Title: Trypanosoma cruzi TCDM_06824 Carnitine O-palmitoyltransferase II [V5DBT5]

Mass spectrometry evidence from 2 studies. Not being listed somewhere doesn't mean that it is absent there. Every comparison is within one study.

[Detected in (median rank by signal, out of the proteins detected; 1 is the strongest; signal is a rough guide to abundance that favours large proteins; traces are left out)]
- cultured cells  no. 1600 of 3400 (2 studies, 1000 to 2200)
- cultured cells (Trypanosoma cruzi with Rattus norvegicus)  no. 1600 of 3100 (1 study)

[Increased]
- Trypanosoma cruzi Sylvio X10 metacyclic trypomastigotes purified from culture vs Trypanosoma cruzi Sylvio X10 epimastigotes from axenic culture; metacyclic trypomastigotes vs epimastigotes: 2.2x (n=4)
- Trypanosoma cruzi Sylvio X10 amastigotes purified from infected H9-C2 cardiomyocyte cultures vs Trypanosoma cruzi Sylvio X10 epimastigotes from axenic culture; amastigotes vs epimastigotes: 1.7x (n=4)